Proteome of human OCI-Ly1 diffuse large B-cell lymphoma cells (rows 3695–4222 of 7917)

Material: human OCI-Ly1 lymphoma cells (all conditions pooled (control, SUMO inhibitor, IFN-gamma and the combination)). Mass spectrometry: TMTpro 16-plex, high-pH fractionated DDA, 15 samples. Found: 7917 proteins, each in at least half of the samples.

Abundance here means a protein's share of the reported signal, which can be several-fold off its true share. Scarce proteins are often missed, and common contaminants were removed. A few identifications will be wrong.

gene_name,name,abundance (ppm)
TRAFD1,TRAF-type zinc finger domain-containing protein 1,72
PLOD3,Multifunctional procollagen lysine hydroxylase and glycosyltransferase LH3,72
MTNAP1,Mitochondrial nucleoid-associated protein 1,72
CDK7,Cyclin-dependent kinase 7,71
URI1,Unconventional prefoldin RPB5 interactor 1,71
TXN2,"Thioredoxin, mitochondrial",71
PAXX,Protein PAXX,71
TNPO2,Transportin-2,71
ICAM2,Intercellular adhesion molecule 2,71
GSK3A,Glycogen synthase kinase-3 alpha,71
TMEM248,Transmembrane protein 248,71
BCL2L13,Bcl-2-like protein 13,71
NOP16,Nucleolar protein 16,71
TIMM23/TIMM23B,Mitochondrial import inner membrane translocase subunit Tim23,71
ARFGAP1,ADP-ribosylation factor GTPase-activating protein 1,71
BLTP3A,Bridge-like lipid transfer protein family member 3A,71
RHOT1,Mitochondrial Rho GTPase 1,71
CBX8,Chromobox protein homolog 8,71
WAC,WW domain-containing adapter protein with coiled-coil,71
ETS1,Protein C-ets-1,71
PHKA2,"Phosphorylase b kinase regulatory subunit alpha, liver isoform",71
PCNP,PEST proteolytic signal-containing nuclear protein,71
KDM4A,Lysine-specific demethylase 4A,71
RDH14,Retinol dehydrogenase 14,71
ATE1,Arginyl-tRNA--protein transferase 1,71
CBX4,E3 SUMO-protein ligase CBX4,71
PSD4,PH and SEC7 domain-containing protein 4,71
STIM1,Stromal interaction molecule 1,71
SPINT2,Kunitz-type protease inhibitor 2,71
ZC3H12D,Probable ribonuclease ZC3H12D,71
GNB1L,Guanine nucleotide-binding protein subunit beta-like protein 1,71
POF1B,Protein POF1B,71
MTO1,"5-taurinomethyluridine-[tRNA] synthase subunit MTO1, mitochondrial",71
SPC25,Kinetochore protein Spc25,71
ATAD3B,ATPase family AAA domain-containing protein 3B,70
EXOSC2,Exosome complex component RRP4,70
NRF1,Nuclear respiratory factor 1,70
EXOC6,Exocyst complex component 6,70
SPCS3,Signal peptidase complex subunit 3,70
ASXL2,Putative Polycomb group protein ASXL2,70
COX7A2L,"Cytochrome c oxidase subunit 7A2-like, mitochondrial",70
POU2F1,"POU domain, class 2, transcription factor 1",70
PSMB6,Proteasome subunit beta type-6,70
TUBB2A/TUBB2B,Tubulin beta-2A chain,70
CCS,Copper chaperone for superoxide dismutase,70
ALMS1,Centrosome-associated protein ALMS1,70
ACOX1,Peroxisomal acyl-coenzyme A oxidase 1,70
LRIF1,Ligand-dependent nuclear receptor-interacting factor 1,70
ABCB10,"ATP-binding cassette sub-family B member 10, mitochondrial",70
CCDC18,Coiled-coil domain containing 18,70
POMP,Proteasome maturation protein,70
TTC33,Tetratricopeptide repeat protein 33,70
SENP6,Sentrin-specific protease 6,70
TONSL,Tonsoku-like protein,70
AICDA,Single-stranded DNA cytosine deaminase,70
TUBGCP6,Gamma-tubulin complex component 6,70
L3MBTL2,Lethal(3)malignant brain tumor-like protein 2,70
YBX3,Y-box-binding protein 3,70
CTSC,Dipeptidyl peptidase 1,70
TRMT10A,tRNA methyltransferase 10 homolog A,70
CHTF18,Chromosome transmission fidelity protein 18 homolog,70
MRPL41,Large ribosomal subunit protein mL41,70
ZMAT2,Zinc finger matrin-type protein 2,70
H3-7,Histone H3-7,70
CISD2,CDGSH iron-sulfur domain-containing protein 2,70
SLX4,Structure-specific endonuclease subunit SLX4,70
WDSUB1,"WD repeat, SAM and U-box domain-containing protein 1",70
MAP4K2,Mitogen-activated protein kinase kinase kinase kinase 2,70
ODF2,Outer dense fiber protein 2,70
DTL,Denticleless protein homolog,70
YJU2,Splicing factor YJU2,70
TXNDC12,Thioredoxin domain-containing protein 12,69
TMED8,Protein TMED8,69
FAM162A,Protein FAM162A,69
GNPNAT1,Glucosamine 6-phosphate N-acetyltransferase,69
MMS22L,Protein MMS22-like,69
MAD2L1,Mitotic spindle assembly checkpoint protein MAD2A,69
MTG1,Mitochondrial ribosome-associated GTPase 1,69
CSRP1,Cysteine and glycine-rich protein 1,69
NR2C2,Nuclear receptor subfamily 2 group C member 2,69
UFC1,Ubiquitin-fold modifier-conjugating enzyme 1,69
COG6,Conserved oligomeric Golgi complex subunit 6,69
ISCU,Iron-sulfur cluster assembly enzyme ISCU,69
NOP53,Ribosome biogenesis protein NOP53,69
GALK2,N-acetylgalactosamine kinase,69
PIK3CB,"Phosphatidylinositol 4,5-bisphosphate 3-kinase catalytic subunit beta isoform",69
ELP2,Elongator complex protein 2,69
ISYNA1,Inositol-3-phosphate synthase 1,69
ILVBL,2-hydroxyacyl-CoA lyase 2,69
POLR2J/POLR2J3,DNA-directed RNA polymerase II subunit RPB11-a,69
SLC2A5,"Solute carrier family 2, facilitated glucose transporter member 5",69
DHCR7,7-dehydrocholesterol reductase,69
LAMTOR1,Ragulator complex protein LAMTOR1,69
TRIM56,E3 ubiquitin-protein ligase TRIM56,69
RBM45,RNA-binding protein 45,69
RBL2,Retinoblastoma-like protein 2,69
MTMR1,Phosphatidylinositol-3-phosphate phosphatase MTMR1,69
SMYD5,Protein-lysine N-trimethyltransferase SMYD5,69
NTPCR,Cancer-related nucleoside-triphosphatase,69
BANP,Protein BANP,69
MKRN2,E3 ubiquitin-protein ligase makorin-2,69
DENND2D,DENN domain-containing protein 2D,69
UBXN6,UBX domain-containing protein 6,68
TGFB1,Transforming growth factor beta-1 proprotein,68
NECAP2,Adaptin ear-binding coat-associated protein 2,68
CDAN1,Codanin-1,68
ALKBH8,tRNA (carboxymethyluridine(34)-5-O)-methyltransferase ALKBH8,68
TBC1D22A,TBC1 domain family member 22A,68
ERMP1,Endoplasmic reticulum metallopeptidase 1,68
NDUFB5,"NADH dehydrogenase [ubiquinone] 1 beta subcomplex subunit 5, mitochondrial",68
C19orf53,Leydig cell tumor 10 kDa protein homolog,68
ZBTB10,Zinc finger and BTB domain-containing protein 10,68
PTBP3,Polypyrimidine tract-binding protein 3,68
RNF168,E3 ubiquitin-protein ligase RNF168,68
SNX29,Sorting nexin-29,68
PYGL,"Glycogen phosphorylase, liver form",68
ZWILCH,Protein zwilch homolog,68
GOSR2,Golgi SNAP receptor complex member 2,68
THG1L,Probable tRNA(His) guanylyltransferase,68
PRKAG1,5'-AMP-activated protein kinase subunit gamma-1,68
CDC25C,M-phase inducer phosphatase 3,68
EPG5,Ectopic P granules protein 5 homolog,68
ZWINT,Outer kinetochore KNL1 complex subunit ZWINT,68
HMG20B,SWI/SNF-related matrix-associated actin-dependent regulator of chromatin subfamily E member 1-related,68
KATNB1,Katanin p80 WD40 repeat-containing subunit B1,68
PUDP,Pseudouridine-5'-phosphatase,68
AP1G2,AP-1 complex subunit gamma-like 2,68
TMEM30A,Cell cycle control protein 50A,68
USE1,Vesicle transport protein USE1,68
TMA7/TMA7B,Translation machinery-associated protein 7,68
NDUFA2,NADH dehydrogenase [ubiquinone] 1 alpha subcomplex subunit 2,68
ZNF346,Zinc finger protein 346,68
TRIP10,Cdc42-interacting protein 4,68
NDUFS5,NADH dehydrogenase [ubiquinone] iron-sulfur protein 5,67
TBC1D10A,TBC1 domain family member 10A,67
SLC27A4,Long-chain fatty acid transport protein 4,67
PFN2,Profilin-2,67
TEFM,"Transcription elongation factor, mitochondrial",67
USP6NL,USP6 N-terminal-like protein,67
AFF4,AF4/FMR2 family member 4,67
INTS10,Integrator complex subunit 10,67
PFKFB3,"6-phosphofructo-2-kinase/fructose-2,6-bisphosphatase 3",67
ATP6V1D,V-type proton ATPase subunit D,67
H2AZ2/H2AZ1,Histone H2A.V,67
NSMAF,Protein FAN,67
GLA,Alpha-galactosidase A,67
NRDE2,Nuclear exosome regulator NRDE2,67
SCRN3,Secernin-3,67
CD63,CD63 antigen,67
CMC2,COX assembly mitochondrial protein 2 homolog,67
SUN1,SUN domain-containing protein 1,67
THEM6,Protein THEM6,67
NDUFA13,NADH dehydrogenase [ubiquinone] 1 alpha subcomplex subunit 13,67
STIL,SCL-interrupting locus protein,67
LONP2,"Lon protease homolog 2, peroxisomal",67
SLC16A3,Monocarboxylate transporter 4,67
TUBA4A,Tubulin alpha-4A chain,67
NCOA4,Nuclear receptor coactivator 4,66
PLSCR1,Phospholipid scramblase 1,66
SMG5,Nonsense-mediated mRNA decay factor SMG5,66
ARFRP1,ADP-ribosylation factor-related protein 1,66
CDYL,Chromodomain Y-like protein,66
M6PR,Cation-dependent mannose-6-phosphate receptor,66
RPP38,Ribonuclease P protein subunit p38,66
ANKIB1,Ankyrin repeat and IBR domain-containing protein 1,66
IPO13,Importin-13,66
EIF1AD,Probable RNA-binding protein EIF1AD,66
PTAR1,Protein prenyltransferase alpha subunit repeat-containing protein 1,66
POLR2M,DNA-directed RNA polymerase II subunit GRINL1A,66
UBL4A,Ubiquitin-like protein 4A,66
MED6,Mediator of RNA polymerase II transcription subunit 6,66
LGALS3BP,Galectin-3-binding protein,66
NCOA2,Nuclear receptor coactivator 2,66
EEFSEC,Selenocysteine-specific elongation factor,66
STK38L,Serine/threonine-protein kinase 38-like,66
QPRT,Nicotinate-nucleotide pyrophosphorylase [carboxylating],65
SCAF1,"Splicing factor, arginine/serine-rich 19",65
GEMIN2,Gem-associated protein 2,65
CHP1,Calcineurin B homologous protein 1,65
CNOT7,CCR4-NOT transcription complex subunit 7,65
CBR4,3-oxoacyl-[acyl-carrier-protein] reductase,65
TMX2,Thioredoxin-related transmembrane protein 2,65
HPS6,BLOC-2 complex member HPS6,65
FOXK2,Forkhead box protein K2,65
NRBP1,Nuclear receptor-binding protein,65
DNASE2,Deoxyribonuclease-2-alpha,65
SIN3B,Paired amphipathic helix protein Sin3b,65
TANK,TRAF family member-associated NF-kappa-B activator,65
ZC2HC1A,Zinc finger C2HC domain-containing protein 1A,65
UBN2,Ubinuclein-2,65
SYPL1,Synaptophysin-like protein 1,65
C1GALT1,Glycoprotein-N-acetylgalactosamine 3-beta-galactosyltransferase 1,65
HARS2,"Histidine--tRNA ligase, mitochondrial",65
BMP3,Bone morphogenetic protein 3,65
PATJ,InaD-like protein,65
CD320,CD320 antigen,65
DHRS2,"Dehydrogenase/reductase SDR family member 2, mitochondrial",65
C11orf98,Uncharacterized protein C11orf98,65
MAX,Protein max,65
MPHOSPH6,M-phase phosphoprotein 6,65
RNF169,E3 ubiquitin-protein ligase RNF169,65
PASK,PAS domain-containing serine/threonine-protein kinase,65
TUBB3,Tubulin beta-3 chain,65
ACSL1,Long-chain-fatty-acid--CoA ligase 1,65
MAP7D1,MAP7 domain-containing protein 1,65
ABCC5,ATP-binding cassette sub-family C member 5,65
TBC1D23,TBC1 domain family member 23,65
COX17,Cytochrome c oxidase copper chaperone,65
TIPIN,TIMELESS-interacting protein,65
NCOA6,Nuclear receptor coactivator 6,65
DHX58,ATP-dependent RNA helicase DHX58,65
FCHSD1,F-BAR and double SH3 domains protein 1,64
AK6,Adenylate kinase isoenzyme 6,64
AAMDC,Mth938 domain-containing protein,64
TMEM43,Transmembrane protein 43,64
TSR2,Pre-rRNA-processing protein TSR2 homolog,64
XIAP,E3 ubiquitin-protein ligase XIAP,64
CCNB2,G2/mitotic-specific cyclin-B2,64
MED30,Mediator of RNA polymerase II transcription subunit 30,64
MRTFA,Myocardin-related transcription factor A,64
RPUSD4,"Pseudouridylate synthase RPUSD4, mitochondrial",64
NFKBIB,NF-kappa-B inhibitor beta,64
GGPS1,Geranylgeranyl pyrophosphate synthase,64
TIMM17B,Mitochondrial import inner membrane translocase subunit Tim17-B,64
RANBP10,Ran-binding protein 10,64
TJAP1,Tight junction-associated protein 1,64
CCDC69,Coiled-coil domain-containing protein 69,64
IKZF1,DNA-binding protein Ikaros,64
GHITM,Growth hormone-inducible transmembrane protein,64
EIF1AY,"Eukaryotic translation initiation factor 1A, Y-chromosomal",64
RAB1A,Ras-related protein Rab-1A,64
CD48,CD48 antigen,64
ANKRD13A,Ankyrin repeat domain-containing protein 13A,64
ATG9A,Autophagy-related protein 9A,64
RSBN1,Lysine-specific demethylase 9,64
ACTR6,Actin-related protein 6,64
CROT,Peroxisomal carnitine O-octanoyltransferase,64
ASCC1,Activating signal cointegrator 1 complex subunit 1,64
MIS18A,Protein Mis18-alpha,64
CIR1,Corepressor interacting with RBPJ 1,64
CTSZ,Cathepsin Z,64
MIEF1,Mitochondrial dynamics protein MIEF1,64
TRAPPC10,Trafficking protein particle complex subunit 10,63
P3H1,Prolyl 3-hydroxylase 1,63
MTMR3,"Phosphatidylinositol-3,5-bisphosphate 3-phosphatase MTMR3",63
PURA,Transcriptional activator protein Pur-alpha,63
GRAMD4,GRAM domain-containing protein 4,63
USP22,Ubiquitin carboxyl-terminal hydrolase 22,63
WIPI2,WD repeat domain phosphoinositide-interacting protein 2,63
FNTA,Protein farnesyltransferase/geranylgeranyltransferase type-1 subunit alpha,63
C2orf49,Ashwin,63
BECN1,Beclin-1,63
GLCCI1,Glucocorticoid-induced transcript 1 protein,63
IRF2,Interferon regulatory factor 2,63
MAP2K4,Dual specificity mitogen-activated protein kinase kinase 4,63
RALGAPA1,Ral GTPase-activating protein subunit alpha-1,63
CHUK,Inhibitor of nuclear factor kappa-B kinase subunit alpha,63
LRP10,Low-density lipoprotein receptor-related protein 10,63
LAPTM5,Lysosomal-associated transmembrane protein 5,63
CMC1,COX assembly mitochondrial protein homolog,63
PDSS2,All trans-polyprenyl-diphosphate synthase PDSS2,63
MET,Hepatocyte growth factor receptor,63
STAT5A,Signal transducer and activator of transcription 5A,63
PDIA2,Protein disulfide-isomerase A2,63
MARCKSL1,MARCKS-related protein,63
WEE1,Wee1-like protein kinase,63
P4HA2,Prolyl 4-hydroxylase subunit alpha-2,63
SLC2A1,"Solute carrier family 2, facilitated glucose transporter member 1",63
SLC9A7,Sodium/hydrogen exchanger 7,63
SGPL1,Sphingosine-1-phosphate lyase 1,63
MRPL48,Large ribosomal subunit protein mL48,63
TMED4,Transmembrane emp24 domain-containing protein 4,63
CDC42BPG,Serine/threonine-protein kinase MRCK gamma,63
FANCG,Fanconi anemia group G protein,63
ESCO1,N-acetyltransferase ESCO1,63
NEK1,Serine/threonine-protein kinase Nek1,63
ZNF706,Zinc finger protein 706,63
EXOSC9,Exosome complex component RRP45,63
VAMP7,Vesicle-associated membrane protein 7,63
MAEA,E3 ubiquitin-protein transferase MAEA,62
PELO,Protein pelota homolog,62
EXOG,"Nuclease EXOG, mitochondrial",62
SH3BGRL3,SH3 domain-binding glutamic acid-rich-like protein 3,62
INTS5,Integrator complex subunit 5,62
DLG2,Disks large homolog 2,62
AP1S1,AP-1 complex subunit sigma-1A,62
DNAJC19,Mitochondrial import inner membrane translocase subunit TIM14,62
PSMB5,Proteasome subunit beta type-5,62
STOM,Stomatin,62
LIMD2,LIM domain-containing protein 2,62
ABCB8,Mitochondrial potassium channel ATP-binding subunit,62
RNF14,E3 ubiquitin-protein ligase RNF14,62
ZNF654,Zinc finger protein 654,62
DAP,Death-associated protein 1,62
AIDA,"Axin interactor, dorsalization-associated protein",62
OTUD6B,Deubiquitinase OTUD6B,62
TMA16,Translation machinery-associated protein 16,62
TUBGCP4,Gamma-tubulin complex component 4,62
NDUFC2/NDUFC2-KCTD14,NADH dehydrogenase [ubiquinone] 1 subunit C2,62
ZFP91,E3 ubiquitin-protein ligase ZFP91,62
ZBTB48,Zinc finger and BTB domain-containing protein 48,62
COMMD7,COMM domain-containing protein 7,62
TFDP1,Transcription factor Dp-1,62
IFT57,Intraflagellar transport protein 57 homolog,62
FAM83H,Protein FAM83H,62
MBD4,Methyl-CpG-binding domain protein 4,62
DPH1,2-(3-amino-3-carboxypropyl)histidine synthase subunit 1,62
UBE2S,Ubiquitin-conjugating enzyme E2 S,62
GPT2,Alanine aminotransferase 2,62
ERVK3-1,Endogenous retrovirus group K3 member 1,62
NEPRO,Nucleolus and neural progenitor protein,62
SELENOS,Selenoprotein S,62
ERLEC1,Endoplasmic reticulum lectin 1,62
CLN5,Bis(monoacylglycero)phosphate synthase CLN5,62
BPHL,Serine hydrolase BPHL,61
HDDC2,5'-deoxynucleotidase HDDC2,61
MAPK12,Mitogen-activated protein kinase 12,61
RRN3,RNA polymerase I-specific transcription initiation factor RRN3,61
GUF1,"Translation factor GUF1, mitochondrial",61
PATZ1,"POZ-, AT hook-, and zinc finger-containing protein 1",61
SETD7,Histone-lysine N-methyltransferase SETD7,61
OCIAD1,OCIA domain-containing protein 1,61
METTL13,eEF1A lysine and N-terminal methyltransferase,61
SCLT1,Sodium channel and clathrin linker 1,61
SNRPD1,Small nuclear ribonucleoprotein Sm D1,61
FN3KRP,Ketosamine-3-kinase,61
ACTR1B,Beta-centractin,61
RAD23A,UV excision repair protein RAD23 homolog A,61
LUC7L,Putative RNA-binding protein Luc7-like 1,61
UFM1,Ubiquitin-fold modifier 1,61
SCD,Stearoyl-CoA desaturase,61
TATDN2,3'-5' RNA nuclease TATDN2,61
GNPAT,Dihydroxyacetone phosphate acyltransferase,61
CDC20,Cell division cycle protein 20 homolog,61
MT2A/MT1G,Metallothionein-2,61
CDC37L1,Hsp90 co-chaperone Cdc37-like 1,61
PDXP,Chronophin,61
SMYD3,Histone-lysine N-methyltransferase SMYD3,61
PNPLA8,Calcium-independent phospholipase A2-gamma,61
IRAK2,Interleukin-1 receptor-associated kinase-like 2,61
DOCK10,Dedicator of cytokinesis protein 10,61
UTP11,Probable U3 small nucleolar RNA-associated protein 11,61
FASTKD5,"FAST kinase domain-containing protein 5, mitochondrial",61
PDCD2L,Programmed cell death protein 2-like,61
GSDMD,Gasdermin-D,61
DNAJB14,DnaJ homolog subfamily B member 14,61
MEN1,Menin,61
MYSM1,Deubiquitinase MYSM1,61
RPL22,Large ribosomal subunit protein eL22,61
NTMT1,N-terminal Xaa-Pro-Lys N-methyltransferase 1,61
GUK1,Guanylate kinase,61
TSPYL1,Testis-specific Y-encoded-like protein 1,60
CASP7,Caspase-7,60
ARL2,ADP-ribosylation factor-like protein 2,60
SNX17,Sorting nexin-17,60
UBL5,Ubiquitin-like protein 5,60
HERC6,Probable E3 ubiquitin-protein ligase HERC6,60
RPUSD2,Pseudouridylate synthase RPUSD2,60
BCL7A,B-cell CLL/lymphoma 7 protein family member A,60
HSDL1,Inactive hydroxysteroid dehydrogenase-like protein 1,60
SLC12A4,Solute carrier family 12 member 4,60
MED8,Mediator of RNA polymerase II transcription subunit 8,60
TIMM8A,Mitochondrial import inner membrane translocase subunit Tim8 A,60
CRACR2A,EF-hand calcium-binding domain-containing protein 4B,60
FBXO38,F-box only protein 38,60
ERLIN1,Erlin-1,60
RNF13,E3 ubiquitin-protein ligase RNF13,60
ACADSB,"Short/branched chain specific acyl-CoA dehydrogenase, mitochondrial",60
ALAD,Delta-aminolevulinic acid dehydratase,60
TRIAP1,TP53-regulated inhibitor of apoptosis 1,60
SNUPN,Snurportin-1,60
SIRT5,"NAD-dependent protein deacylase sirtuin-5, mitochondrial",60
ISOC1,Isochorismatase domain-containing protein 1,60
CSNK1G1,Casein kinase I isoform gamma-1,60
LIMD1,LIM domain-containing protein 1,60
BNIP2,BCL2/adenovirus E1B 19 kDa protein-interacting protein 2,60
KDM4B,Lysine-specific demethylase 4B,60
ABI3,ABI gene family member 3,60
DCTN5,Dynactin subunit 5,60
INTS8,Integrator complex subunit 8,60
SAPCD2,Suppressor APC domain-containing protein 2,60
ABL1,Tyrosine-protein kinase ABL1,60
GNAI3,Guanine nucleotide-binding protein G(i) subunit alpha-3,60
RABGGTB,Geranylgeranyl transferase type-2 subunit beta,60
PIGS,GPI-anchor transamidase component PIGS,60
RCC1L,RCC1-like G exchanging factor-like protein,60
CBLB,E3 ubiquitin-protein ligase CBL-B,60
COQ9,"Ubiquinone biosynthesis protein COQ9, mitochondrial",60
RPP40,Ribonuclease P protein subunit p40,60
EDEM3,ER degradation-enhancing alpha-mannosidase-like protein 3,59
ZBTB40,Zinc finger and BTB domain-containing protein 40,59
PAK4,Serine/threonine-protein kinase PAK 4,59
CCDC174,Coiled-coil domain-containing protein 174,59
RNPC3,RNA-binding region-containing protein 3,59
TRAPPC11,Trafficking protein particle complex subunit 11,59
MFF,Mitochondrial fission factor,59
FNTB,Protein farnesyltransferase subunit beta,59
ATP5MK,"ATP synthase F(0) complex subunit k, mitochondrial",59
LRRC8A,Volume-regulated anion channel subunit LRRC8A,59
AGFG1,Arf-GAP domain and FG repeat-containing protein 1,59
HAX1,HCLS1-associated protein X-1,59
ABHD12,Lysophosphatidylserine lipase ABHD12,59
DFFB,DNA fragmentation factor subunit beta,59
COA4,"Cytochrome c oxidase assembly factor 4 homolog, mitochondrial",59
FAM32A,Protein FAM32A,59
CENPI,Centromere protein I,59
KLHL6,Kelch-like protein 6,59
PARP2,Poly [ADP-ribose] polymerase 2,59
ARAF,Serine/threonine-protein kinase A-Raf,59
ZFTRAF1,Zinc finger TRAF-type-containing protein 1,59
SYVN1,E3 ubiquitin-protein ligase synoviolin,59
DNAJC10,DnaJ homolog subfamily C member 10,59
FTH1,Ferritin heavy chain,59
ZBTB21,Zinc finger and BTB domain-containing protein 21,59
APIP,Methylthioribulose-1-phosphate dehydratase,59
NADK2,"NAD kinase 2, mitochondrial",59
PHACTR4,Phosphatase and actin regulator 4,59
VPS25,Vacuolar protein-sorting-associated protein 25,59
FAM193B,Protein FAM193B,59
ZYX,Zyxin,59
LYPLAL1,Lysophospholipase-like protein 1,58
ZBTB24,Zinc finger and BTB domain-containing protein 24,58
RELB,Transcription factor RelB,58
EMC3,ER membrane protein complex subunit 3,58
USF1,Upstream stimulatory factor 1,58
OVCA2,Esterase OVCA2,58
RIPK3,Receptor-interacting serine/threonine-protein kinase 3,58
NUDCD2,NudC domain-containing protein 2,58
CCDC77,Coiled-coil domain-containing protein 77,58
ARMC10,Armadillo repeat-containing protein 10,58
GADD45GIP1,Large ribosomal subunit protein mL64,58
LSM8,U6 snRNA-associated Sm-like protein LSm8,58
CIC,Protein capicua homolog,58
EPC2,Enhancer of polycomb homolog 2,58
YOD1,Ubiquitin thioesterase OTU1,58
OSBPL10,Oxysterol-binding protein-related protein 10,58
CLP1,Polyribonucleotide 5'-hydroxyl-kinase Clp1,58
AAR2,Protein AAR2 homolog,58
PAXIP1,PAX-interacting protein 1,58
DHTKD1,2-oxoadipate dehydrogenase complex component E1,58
STX7,Syntaxin-7,58
NDUFS3,"NADH dehydrogenase [ubiquinone] iron-sulfur protein 3, mitochondrial",58
EXOSC5,Exosome complex component RRP46,58
PPM1F,Protein phosphatase 1F,58
GMFG,Glia maturation factor gamma,58
MLYCD,"Malonyl-CoA decarboxylase, mitochondrial",58
DUS2,tRNA-dihydrouridine(20) synthase [NAD(P)+]-like,58
RUNX1,Runt-related transcription factor 1,58
MRPS30,Large ribosomal subunit protein mL65,58
NFATC3,"Nuclear factor of activated T-cells, cytoplasmic 3",58
ZNHIT3,Zinc finger HIT domain-containing protein 3,58
BIRC5,Baculoviral IAP repeat-containing protein 5,58
TMEM165,Putative divalent cation/proton antiporter TMEM165,58
UTP3,Something about silencing protein 10,58
NDUFA5,NADH dehydrogenase [ubiquinone] 1 alpha subcomplex subunit 5,58
PURB,Transcriptional regulator protein Pur-beta,58
SELENOF,Selenoprotein F,58
RBPJ,Recombining binding protein suppressor of hairless,57
LNPK,Endoplasmic reticulum junction formation protein lunapark,57
NAA40,N-alpha-acetyltransferase 40,57
SYNJ2BP-COX16,"Cytochrome c oxidase assembly protein COX16 homolog, mitochondrial",57
GFUS,GDP-L-fucose synthase,57
PRR12,Proline-rich protein 12,57
SCRN2,Secernin-2,57
CUTA,Protein CutA,57
RMND1,Required for meiotic nuclear division protein 1 homolog,57
PTPRE,Receptor-type tyrosine-protein phosphatase epsilon,57
SCFD2,Sec1 family domain-containing protein 2,57
CCDC97,Coiled-coil domain-containing protein 97,57
CHID1,Chitinase domain-containing protein 1,57
BCAS1,Breast carcinoma-amplified sequence 1,57
ETNK1,Ethanolamine kinase 1,57
CHM,Rab proteins geranylgeranyltransferase component A 1,57
CEP57,Centrosomal protein of 57 kDa,57
DNAJB4,DnaJ homolog subfamily B member 4,57
DERL1,Derlin-1,57
SIPA1L1,Signal-induced proliferation-associated 1-like protein 1,57
VPS26C,Vacuolar protein sorting-associated protein 26C,57
NOL12,Nucleolar protein 12,57
PAIP2,Polyadenylate-binding protein-interacting protein 2,57
ZFAND5,AN1-type zinc finger protein 5,57
ORC6,Origin recognition complex subunit 6,57
HSD17B7,3-keto-steroid reductase/17-beta-hydroxysteroid dehydrogenase 7,57
BOLA3,BolA-like protein 3,57
ENDOD1,Endonuclease domain-containing 1 protein,57
ACYP2,Acylphosphatase-2,57
DDB2,DNA damage-binding protein 2,57
DDI2,Protein DDI1 homolog 2,57
CASC3,Protein CASC3,57
TOP3B,DNA topoisomerase 3-beta-1,57
USP33,Ubiquitin carboxyl-terminal hydrolase 33,57
GOLGA1,Golgin subfamily A member 1,57
PIAS1,E3 SUMO-protein ligase PIAS1,57
VIPAS39,Spermatogenesis-defective protein 39 homolog,57
MMAA,"Methylmalonic aciduria type A protein, mitochondrial",57
DENND3,DENN domain-containing protein 3,57
NUDT1,Oxidized purine nucleoside triphosphate hydrolase,57
TFB1M,"Dimethyladenosine transferase 1, mitochondrial",57
LAMTOR2,Ragulator complex protein LAMTOR2,57
TXNRD2,"Thioredoxin reductase 2, mitochondrial",56
BAHD1,Bromo adjacent homology domain-containing 1 protein,56
DAD1,Dolichyl-diphosphooligosaccharide--protein glycosyltransferase subunit DAD1,56
BICD1,Protein bicaudal D homolog 1,56
MED4,Mediator of RNA polymerase II transcription subunit 4,56
MSTO1,Protein misato homolog 1,56
RAP2C,Ras-related protein Rap-2c,56
NCSTN,Nicastrin,56
ZCCHC9,Zinc finger CCHC domain-containing protein 9,56
EEF2K,Eukaryotic elongation factor 2 kinase,56
WDR55,WD repeat-containing protein 55,56
UBXN2A,UBX domain-containing protein 2A,56
M0QYT0,RRM domain-containing protein,56
VEZF1,Vascular endothelial zinc finger 1,56
ZNF609,Zinc finger protein 609,56
ZNF107,Zinc finger protein 107,56
TSC1,Hamartin,56
TIMM9,Mitochondrial import inner membrane translocase subunit Tim9,56
MRPS15,Small ribosomal subunit protein uS15m,56
Mgu,Uroporphyrinogen-III synthase,56
KDM2B,Lysine-specific demethylase 2B,56
MILR1,Allergin-1,56
CPAP,Centrosomal P4.1-associated protein,56
DCTN6,Dynactin subunit 6,56
FCHO1,F-BAR domain only protein 1,56
CDCA7,Cell division cycle-associated protein 7,56
NUDT15,Nucleotide triphosphate diphosphatase NUDT15,56
PLEKHO2,Pleckstrin homology domain-containing family O member 2,56
AMFR,E3 ubiquitin-protein ligase AMFR,56